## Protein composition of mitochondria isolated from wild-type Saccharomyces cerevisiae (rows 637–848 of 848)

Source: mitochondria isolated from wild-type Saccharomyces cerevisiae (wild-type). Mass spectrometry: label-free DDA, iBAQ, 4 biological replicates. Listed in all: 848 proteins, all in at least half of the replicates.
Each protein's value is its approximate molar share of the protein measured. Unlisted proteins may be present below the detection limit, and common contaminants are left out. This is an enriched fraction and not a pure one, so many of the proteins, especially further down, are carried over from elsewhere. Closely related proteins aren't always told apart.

| Symbol | Protein name | Amount (ppm) | Known location |
| --- | --- | --- | --- |
| SAR1 | Small COPII coat GTPase SAR1 | 35 | cytoplasmic vesicle and copii-coated vesicle membrane |
| PRD1 | Saccharolysin | 35 | cytoplasm |
| ERG27 | 3-keto-steroid reductase ERG27 | 35 | endoplasmic reticulum and lipid droplet |
| FMP30 | N-acyl-phosphatidylethanolamine-hydrolyzing phospholipase D, mitochondrial | 35 | mitochondrion |
| ISM1 | Isoleucine--tRNA ligase, mitochondrial | 35 | mitochondrion |
| HHF1 | Histone H4 | 34 | nucleus and chromosome |
| PDR12 | ATP-dependent permease PDR12 | 34 | cell membrane |
| ECI1 | 3,2-trans-enoyl-CoA isomerase | 33 | peroxisome |
| CMD1 | Calmodulin | 33 | cytoplasm and cytoskeleton |
| COX10 | Protoheme IX farnesyltransferase, mitochondrial | 33 | mitochondrion |
| YPL107W | UPF0651 protein YPL107W, mitochondrial | 33 | mitochondrion |
| OAR1 | 3-oxoacyl-[acyl-carrier-protein] reductase | 33 | mitochondrion |
| MSM1 | Methionine--tRNA ligase, mitochondrial | 32 | mitochondrion |
| BGL2 | Glucan 1,3-beta-glucosidase | 32 | secreted and cell wall |
| YJL045W | Succinate dehydrogenase [ubiquinone] flavoprotein subunit 2, mitochondrial | 32 | mitochondrion |
| SCM4 | Protein SCM4 | 32 | membrane |
| EMI1 | Early meiotic induction protein 1 | 31 |  |
| OLE1 | Acyl-CoA desaturase 1 | 31 | endoplasmic reticulum |
| MSE1 | Glutamate--tRNA ligase, mitochondrial | 30 | mitochondrion |
| VPH1 | V-type proton ATPase subunit a, vacuolar isoform | 30 | vacuole |
| MRS4 | Mitochondrial RNA-splicing protein MRS4 | 30 | mitochondrion |
| ERG3 | Delta(7)-sterol 5(6)-desaturase ERG3 | 30 | endoplasmic reticulum |
| CYC2 | Cytochrome c mitochondrial import factor CYC2 | 30 | mitochondrion |
| CWH41 | Mannosyl-oligosaccharide glucosidase | 29 | endoplasmic reticulum |
| PMT4 | Dolichyl-phosphate-mannose--protein mannosyltransferase 4 | 29 | endoplasmic reticulum |
| ARF2/ARF1 | ADP-ribosylation factor 2 | 29 | Golgi |
| YHR138C | Uncharacterized protein YHR138C | 29 |  |
| HXT5 | Probable glucose transporter HXT5 | 29 | membrane |
| TCB3 | Tricalbin-3 | 29 | cell membrane and endoplasmic reticulum |
| ERP2 | Protein ERP2 | 29 | endoplasmic reticulum |
| PGK1 | Phosphoglycerate kinase | 29 | cytoplasm and mitochondrion |
| TAM41 | Phosphatidate cytidylyltransferase, mitochondrial | 29 | mitochondrion |
| YBL059W | Uncharacterized protein YBL059W | 29 | mitochondrion |
| MRX12 | MIOREX complex component 12 | 29 | mitochondrion |
| EMC4 | ER membrane protein complex subunit 4 | 29 | endoplasmic reticulum |
| GEP3 | Genetic interactor of prohibitins 3, mitochondrial | 29 | mitochondrion |
| TCB1 | Tricalbin-1 | 28 | cell membrane and endoplasmic reticulum |
| SLM1 | Phosphatidylinositol 4,5-bisphosphate-binding protein SLM1 | 28 | cell membrane |
| CRD1 | Cardiolipin synthase (CMP-forming) | 28 | mitochondrion |
| HBN1 | Putative nitroreductase HBN1 | 28 | cytoplasm and nucleus |
| MRH4 | ATP-dependent RNA helicase MRH4, mitochondrial | 27 | mitochondrion |
| SEC11 | Signal peptidase complex catalytic subunit SEC11 | 27 | endoplasmic reticulum |
| MDL1 | ATP-dependent permease MDL1, mitochondrial | 27 | mitochondrion |
| YET3 | Endoplasmic reticulum transmembrane protein 3 | 26 | endoplasmic reticulum |
| SCO2 | Protein SCO2, mitochondrial | 26 | mitochondrion |
| ATP25 | ATPase synthesis protein 25, mitochondrial | 26 | mitochondrion |
| FBA1 | Fructose-bisphosphate aldolase | 26 |  |
| PEX30 | Peroxisomal membrane protein PEX30 | 26 | peroxisome |
| LCB2 | Serine palmitoyltransferase 2 | 25 | cytoplasm and endoplasmic reticulum |
| PEX22 | Peroxisome assembly protein 22 | 25 | peroxisome |
| SSA4 | Heat shock protein SSA4 | 25 | cytoplasm |
| AEP1 | ATPase expression protein 1, mitochondrial | 25 | mitochondrion |
| RPS15 | Small ribosomal subunit protein uS19 | 25 | cytoplasm |
| YPL109C | ABC1 family protein YPL109C, mitochondrial | 24 | mitochondrion |
| EMC5 | ER membrane protein complex subunit 5 | 24 | endoplasmic reticulum |
| SLC1 | 1-acyl-sn-glycerol-3-phosphate acyltransferase | 24 | lipid droplet |
| GAS1 | 1,3-beta-glucanosyltransferase GAS1 | 24 | cell membrane and secreted |
| YLR118C | Acyl-protein thioesterase 1 | 24 | cytoplasm and nucleus |
| EMC2 | ER membrane protein complex subunit 2 | 24 | endoplasmic reticulum |
| SCJ1 | DnaJ-related protein SCJ1 | 24 | endoplasmic reticulum |
| GTF1 | Glutamyl-tRNA(Gln) amidotransferase subunit F, mitochondrial | 23 | mitochondrion |
| NNR1 | NAD(P)H-hydrate epimerase | 23 | cytoplasm and mitochondrion |
| GEM1 | Mitochondrial Rho GTPase 1 | 23 | mitochondrion |
| MSS2 | Protein MSS2, mitochondrial | 23 | mitochondrion |
| SHE9 | Sensitive to high expression protein 9, mitochondrial | 23 | mitochondrion |
| CTP1 | Tricarboxylate transport protein | 22 | mitochondrion |
| VMA6 | V-type proton ATPase subunit d | 22 | vacuole |
| SEC17 | Alpha-soluble NSF attachment protein | 22 | membrane |
| SNF7 | Vacuolar-sorting protein SNF7 | 22 | cytoplasm and endosome membrane |
| CDC42 | Cell division control protein 42 | 21 | cell membrane |
| UBX2 | UBX domain-containing protein 2 | 21 | endoplasmic reticulum |
| ARO9 | Aromatic amino acid aminotransferase 2 | 21 | cytoplasm |
| IMP2 | Mitochondrial inner membrane protease subunit 2 | 21 | mitochondrion |
| CDC19 | Pyruvate kinase 1 | 21 |  |
| STT3 | Dolichyl-diphosphooligosaccharide--protein glycosyltransferase subunit STT3 | 20 | endoplasmic reticulum |
| AST1 | Protein AST1 | 20 | cell membrane and membrane raft |
| CWH43 | Protein CWH43 | 20 | cell membrane and endoplasmic reticulum |
| RIF1 | Telomere length regulator protein RIF1 | 20 | nucleus and chromosome |
| PHO86 | Inorganic phosphate transporter PHO86 | 20 | membrane |
| STE4 | Guanine nucleotide-binding protein subunit beta | 19 |  |
| SCW4 | Probable family 17 glucosidase SCW4 | 19 | secreted and cell wall |
| PET127 | Putative mitochondrial translation system component PET127 | 19 | mitochondrion |
| YBR096W | Probable thioesterase YBR096W | 18 |  |
| YDR476C | Uncharacterized protein YDR476C | 18 | endoplasmic reticulum |
| MRX10 | MIOREX complex component 10 | 18 | mitochondrion |
| GEP5 | Genetic interactor of prohibitin 5, mitochondrial | 18 | mitochondrion |
| PSG1 | PMA1 stabilization in the Golgi protein 1 | 18 | Golgi and cytoplasmic vesicle |
| DSS1 | Exoribonuclease II, mitochondrial | 18 | mitochondrion |
| PMA2 | Plasma membrane ATPase 2 | 18 | cell membrane |
| RPS18B/RPS18A | Small ribosomal subunit protein uS13B | 18 | cytoplasm |
| ENO2 | Enolase 2 | 17 | cytoplasm |
| YIL108W | Putative zinc metalloproteinase YIL108W | 17 | cytoplasm |
| GPI17 | GPI transamidase component GPI17 | 17 | endoplasmic reticulum |
| GET1 | Golgi to ER traffic protein 1 | 17 | endoplasmic reticulum and Golgi |
| FMT1 | Methionyl-tRNA formyltransferase, mitochondrial | 17 | mitochondrion and cytoplasm |
| ARG5,6 | Protein ARG5,6, mitochondrial | 17 | mitochondrion |
| YJR096W | Uncharacterized oxidoreductase YJR096W | 17 |  |
| LEU5 | Mitochondrial carrier protein LEU5 | 17 | mitochondrion |
| MDV1 | Mitochondrial division protein 1 | 16 | mitochondrion |
| MPD1 | Protein disulfide-isomerase MPD1 | 16 | endoplasmic reticulum |
| HMX1 | Heme-binding protein HMX1 | 16 | endoplasmic reticulum |
| MTG2 | GTPase MTG2, mitochondrial | 16 | mitochondrion |
| PAN5 | 2-dehydropantoate 2-reductase | 16 |  |
| LYS1 | Saccharopine dehydrogenase [NAD(+), L-lysine-forming] | 16 | peroxisome |
| HTS1 | Histidine--tRNA ligase, mitochondrial | 15 | cytoplasm and mitochondrion |
| ALG9 | Alpha-1,2-mannosyltransferase ALG9 | 15 | endoplasmic reticulum |
| YNL247W | Cysteine--tRNA ligase | 15 |  |
| ERG1 | Squalene epoxidase ERG1 | 15 | microsome membrane and endoplasmic reticulum |
| YOR022C | Probable phospholipase YOR022C, mitochondrial | 15 | mitochondrion |
| MPE1 | Protein MPE1 | 14 | nucleus |
| CBT1 | Cytochrome b termination protein 1 | 14 | mitochondrion |
| YBR056W | Uncharacterized glycosyl hydrolase YBR056W | 14 | mitochondrion |
| IST2 | Increased sodium tolerance protein 2 | 14 | cell membrane |
| SEY1 | Protein SEY1 | 14 | endoplasmic reticulum |
| STL1 | Sugar transporter STL1 | 14 | membrane |
| HEM25 | Mitochondrial glycine transporter | 13 | mitochondrion |
| PDC1 | Pyruvate decarboxylase isozyme 1 | 13 | cytoplasm and nucleus |
| LHS1 | Heat shock protein 70 homolog LHS1 | 13 | endoplasmic reticulum |
| RRG7 | Required for respiratory growth protein 7, mitochondrial | 13 | mitochondrion |
| OSM1 | Fumarate reductase 2 | 13 | mitochondrion |
| MNE1 | Protein MNE1 | 13 |  |
| ALE1 | Lysophospholipid acyltransferase | 13 | endoplasmic reticulum |
| RPM2 | Ribonuclease P protein component, mitochondrial | 13 | mitochondrion |
| UBP16 | Ubiquitin carboxyl-terminal hydrolase 16 | 12 |  |
| PNT1 | Pentamidine resistance factor, mitochondrial | 12 | mitochondrion |
| PEX25 | Peroxisomal membrane protein PEX25 | 11 | peroxisome |
| ROT2 | Glucosidase 2 subunit alpha | 11 | endoplasmic reticulum |
| GPA1 | Guanine nucleotide-binding protein alpha-1 subunit | 11 | cell membrane and endosome membrane |
| SAL1 | Truncated non-functional calcium-binding mitochondrial carrier SAL1-1 | 10 | mitochondrion |
| YMR130W | Uncharacterized protein YMR130W | 10 |  |
| RPP0 | Large ribosomal subunit protein uL10 | 10 | cytoplasm |
| NVJ2 | Nucleus-vacuole junction protein 2 | 9.7 | endoplasmic reticulum and nucleus |
| MRX9 | MIOREX complex component 9 | 9.4 | mitochondrion |
| MDM32 | Mitochondrial distribution and morphology protein 32 | 9.4 | mitochondrion |
| PCD1 | Peroxisomal coenzyme A diphosphatase 1, peroxisomal | 9.3 | peroxisome |
| DCK1 | DOCK-like protein 1 | 9.3 | cytoplasm and mitochondrion |
| MMT2 | Mitochondrial metal transporter 2 | 9.3 | mitochondrion |
| MPD2 | Protein disulfide isomerase MPD2 | 9.2 | endoplasmic reticulum |
| PBN1 | Protein PBN1 | 9.2 | endoplasmic reticulum |
| LDH1 | Lipid droplet hydrolase 1 | 9.1 | lipid droplet |
| DDR48 | Stress protein DDR48 | 8.6 |  |
| MET7 | Folylpolyglutamate synthase | 8.6 | mitochondrion and cytoplasm |
| SOV1 | Protein SOV1, mitochondrial | 8.4 | mitochondrion |
| PGA3 | Plasma membrane-associated coenzyme Q6 reductase PGA3 | 8.3 | cell membrane and endoplasmic reticulum |
| TAT1 | Valine/tyrosine/tryptophan amino-acid permease 1 | 8.3 | membrane |
| YPP1 | Cargo-transport protein YPP1 | 8.2 | cytoplasmic granule and cell membrane |
| CDC24 | Cell division control protein 24 | 8.2 |  |
| LAP2 | Leucine aminopeptidase 2 | 8.2 | cytoplasm and nucleus |
| POM152 | Nucleoporin POM152 | 8 | nucleus and nuclear pore complex |
| PEX14 | Peroxisomal membrane protein PEX14 | 8 | peroxisome |
| REV3 | DNA polymerase zeta catalytic subunit | 7.8 | mitochondrion and nucleus |
| YKL100C | Probable intramembrane protease YKL100C | 7.7 | membrane and endoplasmic reticulum |
| MRX1 | MIOREX complex component 1 | 7.3 | mitochondrion |
| FLC2 | Flavin carrier protein 2 | 7.2 | endoplasmic reticulum |
| PGS1 | CDP-diacylglycerol--glycerol-3-phosphate 3-phosphatidyltransferase | 7.2 | mitochondrion |
| AIM22 | Putative lipoate-protein ligase A | 7.2 |  |
| PMT6 | Dolichyl-phosphate-mannose--protein mannosyltransferase 6 | 7.1 | endoplasmic reticulum |
| VAC8 | Vacuolar protein 8 | 7.1 | vacuole |
| MDM36 | Mitochondrial distribution and morphology protein 36 | 6.8 |  |
| MMR1 | Mitochondrial MYO2 receptor-related protein 1 | 6.7 | bud tip and bud neck |
| TOS1 | Probable circularly permuted 1,3-beta-glucanase TOS1 | 6.6 | secreted and cell wall |
| ERO1 | Endoplasmic oxidoreductin-1 | 6.6 | endoplasmic reticulum |
| SED4 | Putative guanine nucleotide-exchange factor SED4 | 6.6 | endoplasmic reticulum and Golgi |
| ALG2 | Alpha-1,3/1,6-mannosyltransferase ALG2 | 6.3 | endoplasmic reticulum |
| PRB1 | Cerevisin | 6.3 | vacuole |
| GUT1 | Glycerol kinase | 6 |  |
| MRX8 | MIOREX complex component 8 | 6 | mitochondrion |
| CHO2 | Phosphatidylethanolamine N-methyltransferase | 5.9 | endoplasmic reticulum |
| ERV46 | ER-derived vesicles protein ERV46 | 5.7 | endoplasmic reticulum and Golgi |
| SRP101 | Signal recognition particle receptor subunit alpha homolog | 5.2 | endoplasmic reticulum |
| VPS1 | Vacuolar protein sorting-associated protein 1 | 5.2 | cytoplasm and cytoskeleton |
| APE3 | Aminopeptidase Y | 5.2 | vacuole |
| TRZ1 | Ribonuclease Z | 5.2 | cytoplasm and nucleus |
| RPS4B/RPS4A | Small ribosomal subunit protein eS4B | 5.2 | cytoplasm |
| LAG1 | Ceramide synthase LAG1 | 5.1 | endoplasmic reticulum |
| NDC1 | Nucleoporin NDC1 | 4.9 | nucleus and nuclear pore complex |
| RSN1 | Uncharacterized protein RSN1 | 4.9 | membrane |
| MSH1 | DNA mismatch repair protein MSH1, mitochondrial | 4.8 | mitochondrion |
| MSS1 | tRNA modification GTPase MSS1, mitochondrial | 4.6 | mitochondrion |
| YIA6 | Mitochondrial nicotinamide adenine dinucleotide transporter 1 | 4.3 | mitochondrion |
| HMG2 | 3-hydroxy-3-methylglutaryl-coenzyme A reductase 2 | 4.2 | endoplasmic reticulum and nucleus |
| YPR098C | Uncharacterized mitochondrial outer membrane protein YPR098C | 4 | mitochondrion |
| RPO41 | DNA-directed RNA polymerase, mitochondrial | 4 | mitochondrion |
| ARG8 | Acetylornithine aminotransferase, mitochondrial | 3.9 | mitochondrion |
| SIL1 | Nucleotide exchange factor SIL1 | 3.8 | endoplasmic reticulum |
| TGL2 | Triacylglycerol lipase 2 | 3.8 | mitochondrion |
| YLR283W | Uncharacterized protein YLR283W, mitochondrial | 3.7 | mitochondrion |
| AI1 | Putative COX1/OXI3 intron 1 protein | 3.5 | mitochondrion |
| TPM1 | Tropomyosin-1 | 3.5 | cytoplasm and cytoskeleton |
| RPS3 | Small ribosomal subunit protein uS3 | 3.4 | cytoplasm |
| MNN5 | Alpha-1,2-mannosyltransferase MNN5 | 3.4 | Golgi |
| APP1 | Phosphatidate phosphatase APP1 | 3 | cytoplasm and cytoskeleton |
| HEH2 | Inner nuclear membrane protein HEH2 | 3 | nucleus |
| UIP4 | ULP1-interacting protein 4 | 2.9 | endoplasmic reticulum and mitochondrion |
| EFR3 | Protein EFR3 | 2.7 |  |
| OST6 | Dolichyl-diphosphooligosaccharide--protein glycosyltransferase subunit OST6 | 2.5 | endoplasmic reticulum |
| LCB4 | Sphingoid long chain base kinase 4 | 2.4 | cell membrane and endoplasmic reticulum |
| SUV3 | ATP-dependent RNA helicase SUV3, mitochondrial | 1.9 | mitochondrion |
| LAS21 | GPI ethanolamine phosphate transferase 2 | 1.9 | endoplasmic reticulum |
| FAR8 | Factor arrest protein 8 | 1.7 | cytoplasm and endoplasmic reticulum |
| EFT1 | Elongation factor 2 | 1.4 | cytoplasm |
| VPS13 | Intermembrane lipid transfer protein VPS13 | 1.2 | endosome membrane and mitochondrion |
| NUP145 | Nucleoporin NUP145 | 1.2 | nucleus and nuclear pore complex |
| MOT1 | TATA-binding protein-associated factor MOT1 | 1.2 | mitochondrion and nucleus |
| RPS6B/RPS6A | Small ribosomal subunit protein eS6B | 1 | cytoplasm and nucleus |
| NUP157 | Nucleoporin NUP157 | 1 | nucleus and nuclear pore complex |
| MRX5 | MIOREX complex component 5 | 0.99 | mitochondrion |
| SPO14 | Phospholipase D1 | 0.94 |  |
| PET309 | Mitochondrial COX1 translation regulator PET309 | 0.81 | mitochondrion |
| NUP170 | Nucleoporin NUP170 | 0.71 | nucleus and nuclear pore complex |
| STT4 | Phosphatidylinositol 4-kinase STT4 | 0.52 |  |
| YBT1 | ATP-dependent bile acid permease | 0.1 | vacuole |